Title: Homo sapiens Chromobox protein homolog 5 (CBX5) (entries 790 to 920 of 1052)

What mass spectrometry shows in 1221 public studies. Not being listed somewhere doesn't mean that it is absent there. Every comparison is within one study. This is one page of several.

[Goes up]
- embryoid bodies differentiated from human HS980 embryonic stem cells vs human HS980 embryonic stem cells; embryoid body differentiation vs undifferentiated stem cells: 1.5× (n=3)
- human HCT116 cells with dTAG-tagged Symplekin; dTAG ligand treatment vs untreated: 2.7× (n=4)
- human HEK293 cells; MRPS27 knockout vs wild type: 1.9× (n=4)
- human HEK293 wild-type cells; hypoxia (1% O2, 1 week) vs normoxia (21% O2): 1.5× (n=3)
- human HEK293T cells; chronic heat stress 39 °C for 1 day vs 37 °C, wild type: 2× (n=3)
- human HEK293T cells; chronic heat stress 39 °C for 4 days vs 37 °C, wild type: 1.5× (n=3)
- human HEK293T cells; chronic heat stress 39 °C for 1 day vs 37 °C, Hsp90α knockout: 1.6× (n=3)
- human HEK293T cells; chronic heat stress 39 °C for 4 days vs 37 °C, Hsp90α knockout: 1.7× (n=3)
- human hematopoietic stem cells cultured ex vivo; day 11 vs day 7 of culture: 2.3× (n=4)
- day-12 induced neurons derived from human H9 embryonic stem cells; FAM134A/B/C triple knockout vs wild type: 1.3× (n=3)
- day-12 induced neurons derived from human H9 embryonic stem cells; FAM134A/B/C, TEX264 and CCPG1 quintuple knockout vs wild type: 1.8× (n=3)
- day-12 induced neurons derived from human H9 embryonic stem cells; CCPG1 loss added to FAM134A/B/C and TEX264 quadruple knockout (quintuple vs quadruple knockout): 1.6× (n=3)
- human iPSC-derived NGN2-induced glial-free excitatory neurons (igNeurons) differentiated from iPSCs; 9 days of differentiation vs undifferentiated iPSCs: 1.5× (n=3)
- human induced pluripotent stem cells 201B7 vs human dermal fibroblasts HDF1388 in culture; iPSC 201B7 vs parental dermal fibroblasts: 4.6× (n=3)
- small extracellular vesicles from the supernatant of human iPSC-derived astrocytes; JC polyomavirus infection (day 14) vs mock infection: 4.9× (n=4)
- small extracellular vesicles from the supernatant of human iPSC-derived astrocytes; JC polyomavirus infection (day 21) vs mock infection: 14× (n=4)
- human NGN3-inducible iPSC-derived neurons (NGN3m line) differentiated in culture; day 3 vs day 0 of doxycycline-induced NGN3 differentiation: 1.6× (n=3)
- human K029A melanoma cells; chronic BRAF-inhibitor resistant vs parental, both DMSO-treated: 1.9× (n=3)
- early-stage non-small cell lung cancer tumours; large cell neuroendocrine carcinoma vs adenocarcinoma: 2.1× (n=10)
- human MCF-7 breast cancer cells FACS-sorted from 3D spheroids; co-culture with neural progenitor cells vs spheroids alone: 1.9× (n=4)
- human MCF7 breast cancer cells; long-term estrogen-deprived (LTED) vs parental, both serum-starved and unstimulated: 1.5× (n=3)
- human MCF7 breast cancer cells; long-term estrogen-deprived (LTED) cells in their own estrogen-free medium vs parental cells in normal medium: 1.7× (n=3)
- human MCF7 breast cancer cells; long-term estrogen deprivation vs parental regular medium: 2× (n=3)
- human MDA-MB-231 breast cancer cells; NEDD4 siRNA knockdown vs control siRNA: 1.3× (n=3)
- extracellular vesicles secreted by human MOLM-14 acute myeloid leukemia cells; 100 nM crenolanib vs DMSO control: 1.4× (n=3)
- neural progenitor cells differentiated from human induced pluripotent stem cells vs human induced pluripotent stem cells; neural progenitor cells vs pluripotent stem cells: 1.7× (n=6)
- 3D neural stem cell spheroids derived from human SBAD2 iPSCs by neural induction vs human SBAD2 induced pluripotent stem cells; day 21 neural stem cells vs day 0 iPSCs: 1.9× (n=5)
- formalin-fixed paraffin-embedded pancreas tissue from people; acinar cell carcinoma vs normal: 1.7× (n=9)
- formalin-fixed paraffin-embedded pancreas tissue from people; pancreatoblastoma vs normal: 3.5× (n=9)
- human PC-3 prostate cancer cells; long-term zinc treatment vs untreated: 1.7× (n=3)
- laser-microdissected cells from formalin-fixed prostate tissue of a patient with signet ring cell carcinoma; signet ring carcinoma cells vs non-cancerous epithelial cells: 2× (n=3)
- human RWPE-1 benign prostate epithelial cells; KSFM vs MEM culture medium in RWPE-1 cells: 1.7× (n=3)
- human pluripotent stem cells differentiating into cerebral organoids; 4 days vs 0 min of differentiation: 1.3× (n=4)
- patient-derived SU-DIPGXIII diffuse midline glioma cells; FB23-2 (8 µM, 24 h) vs DMSO: 2.1× (n=3)
- human SW620 colorectal cancer cells; oxaliplatin vs untreated, both with scramble siRNA: 7.9× (n=3)
- human SW620 colorectal cancer cells; oxaliplatin vs untreated, both with OGT knockdown: 3.9× (n=3)
- human SW620 colorectal adenocarcinoma cells vs human SW480 colorectal adenocarcinoma cells; SW620 vs SW480 cells: 2.3× (n=3)
- post-mortem middle temporal lobe grey matter from human donors; early-onset Alzheimer's disease vs age-matched cognitively unimpaired younger controls: 1.7× (n=11)
- culture supernatant of human THP-1 cells; TNF plus cycloheximide (4 h) vs before treatment: 1.6× (n=4)
- culture supernatant of human THP-1 cells; TNF plus cycloheximide (24 h) vs before treatment: 2.8× (n=4)
- human U1 promonocytic cells latently infected with HIV-1; DON vs untreated: 1.5× (n=3)
- human U1 promonocytic cells latently infected with HIV-1; DON plus prostratin vs untreated: 1.5× (n=3)
- human U251 glioblastoma cells; 10 µM L41 (72 h) vs untreated: 1.5× (n=3)
- human U251 glioblastoma cells under continuous temozolomide treatment; temozolomide for 6 days vs untreated: 1.6× (n=5)
- human U-2 OS osteosarcoma cells; CPSF6 knockdown vs non-silencing control, both at 32 °C: 1.6× (n=4)
- chromatin fraction of human U2OS cells; H2O2 (60 min) vs untreated: 2.1× (n=4)
- culture supernatant of human U937 cells; TNF plus Smac mimetic plus IDN-6556 (7 h) vs untreated: 1.9× (n=4)
- human U937 promonocytic cells; DON vs untreated: 1.3× (n=3)

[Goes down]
- human 1BR3-hTERT immortalized fibroblasts; 6 Gy irradiation (48 h) vs untreated, in PBRM1 knockout cells: 1.7× (n=2)
- human 22Rv1 prostate cancer cells vs human RWPE-1 benign prostate epithelial cells; 22Rv1 prostate cancer cells vs benign RWPE-1 cells, both in MEM: 1.7× (n=3)
- human A375 melanoma cells; TYW2 knockout vs wild type: 1.6× (n=6)
- human A549 lung adenocarcinoma cells; bleomycin (60 ug/mL, 72 h) vs DMSO control: 2.2× (n=5)
- human A549 lung adenocarcinoma cells; dexamethasone (1 µM, 48 h) vs untreated: 1.6× (n=4)
- human A549 cells; influenza A virus infection (18 h) vs mock: 1.7× (n=3)
- human acute myeloid leukaemia cells; TGS1 knockdown vs control shRNA: 1.5× (n=3)
- human ASC/TERT1 adipose-derived mesenchymal stem cells carrying an empty vector; osteogenic induction for 14 days vs growth medium (day 0), mock control cells: 2.5× (n=3)
- primary B cells isolated from human peripheral blood and cultured; EBV infection (2 days) vs uninfected: 1.3× (n=3)
- human cerebral organoids derived from stem cells; day 120 vs day 0 of differentiation: 1.4× (n=4)
- differentiated epithelial cells of human colon organoids grown in vitro vs stem cells of human colon organoids grown in vitro; differentiated cells vs stem cells: 1.7× (n=3)
- cortical neurons differentiated from human induced pluripotent stem cells vs neural progenitor cells differentiated from human induced pluripotent stem cells; neurons vs neural progenitor cells: 2× (n=6)
- 10-week cortical organoids differentiated from human induced pluripotent stem cells vs human induced pluripotent stem cells (UCLiOO017-A-1 line); cortical organoids (BrainPhys medium) vs undifferentiated iPSCs: 3.5× (n=3)
- adipocytes differentiated in culture from stromal vascular fraction cells of human subcutaneous adipose tissue; rosiglitazone vs solvent control: 1.7× (n=7)
- pan-cytokeratin-positive keratinocytes laser-microdissected from FFPE skin biopsies of people; toxic epidermal necrolysis vs healthy skin: 1.7× (n=5)
- human gingival fibroblasts cultured in vitro; HSV-1 infection 36 h vs 0 h: 1.6× (n=3)
- human gingival fibroblasts cultured in vitro; HSV-1 infection 48 h vs 0 h: 1.7× (n=3)
- human gingival fibroblasts cultured in vitro; HSV-1 infection 72 h vs 0 h: 1.8× (n=3)
- acid-extracted nuclear proteins from human H9 embryonic stem cells; naive (passage 12 of conversion) vs primed hESCs: 17× (n=4)
- acid-extracted nuclear proteins from human H9 embryonic stem cells; passage 6 of conversion vs primed hESCs: 2.3× (n=4)
- acid-extracted nuclear proteins from human H9 embryonic stem cells; passage 9 of conversion vs primed hESCs: 15× (n=4)
- human HAP1 cells; IFNα2a vs untreated, in USP18 knockout: 1.6× (n=3)
- human HCC827 lung adenocarcinoma cells; gefitinib-resistant HCC827/GR vs parental HCC827: 2.1× (n=3)
- human HCT116 colorectal cancer cells; BRG1 knockout after 8 months vs early time point: 1.5× (n=2)
- human HCT116 colorectal cancer cells; CSC-enriched spheroids in serum-free 3D culture vs adherent parental cells in serum-containing medium: 3.5× (n=3)
- human HEK293 cells; MFN2-FLAG re-expression vs MFN2 knockout: 1.6× (n=5)
- human HEK293T cells; MG132 vs DMSO in cysteine-free medium: 1.7× (n=4)
- CD34-positive hematopoietic stem cells from mobilized peripheral blood of healthy donors, expanded in vitro; 14 days on 3D PDMS scaffolds vs day 0: 1.6× (n=4)
- human induced pluripotent stem cells undergoing hepatogenic differentiation; day 12 of hepatogenic differentiation vs day 0 undifferentiated: 2× (n=4)
- human induced pluripotent stem cells undergoing hepatogenic differentiation; day 12 of HC3X differentiation vs day 0 undifferentiated: 2.8× (n=4)
- human induced pluripotent stem cells undergoing hepatogenic differentiation; day 20 of HC3X differentiation vs day 0 undifferentiated: 3.1× (n=4)
- human HepG2 cells; simvastatin (25 µM, 48 h) vs vehicle control: 2.1× (n=3, technical repeats)
- human HFF-1 foreskin fibroblasts; HCMV infection (48 h) vs mock, in wild-type cells: 1.6× (n=4)
- human HL-60 clone 15 cells; sodium butyrate (0.5 mM, 5 days) vs undifferentiated: 1.6× (n=4)
- human HL-60 clone 15 cells; sodium butyrate plus IL-5 (5 days) vs undifferentiated: 1.8× (n=4)
- human Hs578T breast cancer cells; CD44 siRNA knockdown vs control: 1.5× (n=3)
- human HT-1080 fibrosarcoma cells; miR-940 overexpression vs control pre-miR transfection: 1.9× (n=4)
- human hTERT RPE-1 retinal pigment epithelial cells; ionizing radiation-induced senescence vs proliferating cells: 4.3× (n=4)
- human imBMEP-A immortalized bone marrow erythroid progenitor cells; day 7 vs day 0 of differentiation: 2.2× (n=8)
- NP-40-insoluble fraction of human IMR90 lung fibroblasts; replicative senescent vs proliferative: 1.6× (n=4)
- NP-40-insoluble fraction of human IMR90 lung fibroblasts; replicative senescent vs proliferative, both ATP-supplemented: 1.5× (n=4)
- NP-40-soluble fraction of human IMR90 lung fibroblasts; replicative senescent vs proliferative: 2× (n=4)
- NP-40-soluble fraction of human IMR90 lung fibroblasts; replicative senescent vs proliferative, both ATP-supplemented: 2.1× (n=4)
- total lysate of human IMR90 lung fibroblasts; replicative senescent vs proliferative: 1.9× (n=4)
- proliferative early-passage human IMR90 lung fibroblasts; Inflachromene (5 days) vs untreated: 2.1× (n=3)
- human IMR90 lung fibroblasts; replicative senescence vs proliferative cells: 1.8× (n=4)
- human hiPSC-derived Ngn2-induced neurons vs human hiPSCs; Ngn2-induced neurons (18 days) vs hiPSCs: 2.2× (n=2)
- human iPSC-derived NGN2-induced glial-free excitatory neurons (igNeurons) differentiated from iPSCs; day 40 neurons vs undifferentiated iPSCs: 3.4× (n=3)
- human iPSC-derived cardiomyocytes; day 60 vs day 5 of maturation, cTnC D65A mutant: 2.9× (n=3)
- human iPSC-derived endothelial cells vs human induced pluripotent stem cells; iPSC-derived endothelial cells (day 21) vs undifferentiated iPSCs: 6.8× (n=3)
- human induced pluripotent stem cells differentiated into keratinocytes in culture; day 17 of differentiation vs day 0: 2.4× (n=5)
- macrophages differentiated from human induced pluripotent stem cells; IFNγ plus LPS (48 h) vs untreated: 1.7× (n=3)
- human KOLF2.1J iPSCs differentiated into neurons in culture; day 21 of neuronal differentiation vs undifferentiated iPSCs: 1.5× (n=5)
- human Ff-I01 iPSCs differentiated into hepatocyte-like cells in 2D culture; day 4 of differentiation vs day 0 iPSCs: 2.1× (n=2)
- human Ff-I01 iPSCs differentiated into hepatocyte-like cells in 2D culture; day 7 of differentiation vs day 0 iPSCs: 1.4× (n=3)
- human Ff-I01 iPSCs differentiated into hepatocyte-like cells in 2D culture; day 9 of differentiation vs day 0 iPSCs: 1.4× (n=3)
- human Ff-I01 iPSCs differentiated into hepatocyte-like cells in 2D culture; day 11 of differentiation vs day 0 iPSCs: 1.6× (n=3); this study has 3 more such comparisons
- human jejunal enteroids derived from adult stem cells; basal-out suspension culture vs Matrigel culture, both in differentiation medium for 6 days: 2.6× (n=4)
- human jejunal enteroids derived from adult stem cells; apical-out suspension culture vs Matrigel culture, both in differentiation medium for 6 days: 4.3× (n=4)
- lysosomes isolated by Lyso-IP from human K562 CRISPRi cells (total lysosomal extract); MYLIP knockdown vs non-targeting control: 1.8× (n=3)
- lysosomes isolated by Lyso-IP from human K562 CRISPRi cells (total lysosomal extract); ATP6V1E1 knockdown vs non-targeting control: 1.9× (n=3)
- human K562 chronic myeloid leukemia cells and their imatinib-resistant derivative ImR; imatinib-resistant ImR vs parental K562, both drug-free: 1.5× (n=4)
- immortalized human KM155C25 skeletal muscle satellite cells; differentiation day 3 (72 h) vs proliferating myoblasts (day -1): 1.5× (n=3)
- immortalized human KM155C25 skeletal muscle satellite cells; differentiation day 4 (96 h) vs proliferating myoblasts (day -1): 1.9× (n=3)
- fresh-frozen tumour tissue from patients with liver or bile duct cancers; hepatocellular carcinoma vs intrahepatic cholangiocarcinoma on normal liver: 9.9× (n=6)
- human LNCaP prostate cancer cells vs human RWPE-1 benign prostate epithelial cells; LNCaP prostate cancer cells vs benign RWPE-1 cells, both in MEM: 2.1× (n=3)
- monocyte-derived myeloid cells from healthy human blood donors vs monocytes from healthy human blood donors; M1 macrophages vs monocytes: 3.3× (n=3)
- monocyte-derived myeloid cells from healthy human blood donors vs monocytes from healthy human blood donors; M2 macrophages vs monocytes: 2.7× (n=3)
- human MCF-7 breast cancer cells; FGF4 (24 h) vs control: 1.6× (n=3)
- human MDA-MB-231 breast cancer cells; palbociclib (7 days) vs DMSO, in serum-containing medium: 1.9× (n=2)
- human MDA-MB-231 breast cancer cells; palbociclib (7 days) vs DMSO, serum-free medium for the last 24 h: 1.8× (n=3)
- primary human myotubes differentiated in culture from skeletal muscle myoblasts in serum-free medium; day 10 vs day 1 of differentiation, without IGF1: 2.3× (n=4)
- primary human myotubes differentiated in culture from skeletal muscle myoblasts in serum-free medium; day 10 vs day 1 of differentiation, with IGF1: 2.3× (n=4)
- iPSC-derived neural stem cells from human donors; 3D neurosphere culture vs 2D monolayer culture: 1.7× (n=5)
- hSYN1::dTomato-positive cells FACS-sorted from telencephalic organoids grown from human H9 dual reporter stem cells; day 120 vs day 40 in hSYN1::dTomato+ neurons: 1.6× (n=3)
- pancreatic cells differentiated in vitro from human embryonic stem cell line HUES8; day 59 duct-like organoids vs day 13 pancreatic progenitors: 1.7× (n=3)
- human PaTu-8902 pancreatic cancer cells; 5 uM brequinar (24 h) vs DMSO: 1.4× (n=3)
- human PC3 prostate cancer cells vs human RWPE-1 benign prostate epithelial cells; PC3 prostate cancer cells vs benign RWPE-1 cells, both in MEM: 3.5× (n=3)
- primary proximal tubular epithelial cells cultured from human kidney; hypoxia (1% O2, 24 h) vs normoxia (20% O2, 24 h): 1.7× (n=3)
- human ReNcell neural stem cells differentiated into neurons; day 8 vs day 0 of neuronal induction, 2D culture: 1.5× (n=2)
- human ReNcell neural stem cells differentiated into neurons; day 18 vs day 0 of neuronal induction, 2D culture: 1.8× (n=2)
- human ReNcell neural stem cells differentiated into neurons; day 8 vs day 0 of neuronal induction, 3D culture: 1.5× (n=2)
- human ReNcell neural stem cells differentiated into neurons; day 18 vs day 0 of neuronal induction, 3D culture: 1.6× (n=2)